## Oryza sativa Delta-aminolevulinic acid dehydratase, chloroplastic (HEMB) [Q5Z8V9]

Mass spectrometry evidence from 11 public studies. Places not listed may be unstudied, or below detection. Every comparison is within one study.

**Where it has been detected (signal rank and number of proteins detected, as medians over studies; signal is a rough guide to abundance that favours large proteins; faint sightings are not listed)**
anther	rank 230 of 1700 (1 study)
shoot	rank 450 of 4300 (1 study)
shoot (Oryza sativa with Rhizoctonia solani)	rank 470 of 4300 (1 study)
seedling	rank 540 of 4200 (1 study)
seed	rank 800 of 6000 (1 study)
leaf	rank 830 of 6200 (5 studies, 63 to 1300)
leaf (Oryza sativa with Magnaporthe oryzae)	rank 760 of 2300 (1 study)
cultured cells	rank 1200 of 1900 (1 study)

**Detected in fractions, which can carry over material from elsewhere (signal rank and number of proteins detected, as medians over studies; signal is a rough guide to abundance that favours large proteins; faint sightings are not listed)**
mature grain, starch granules	rank 300 of 1200 (1 study)

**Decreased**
leaves of greenhouse-grown Oryza sativa cv. Nipponbare plants | Schizotetranychus oryzae infestation vs control | 1.5x (n=3)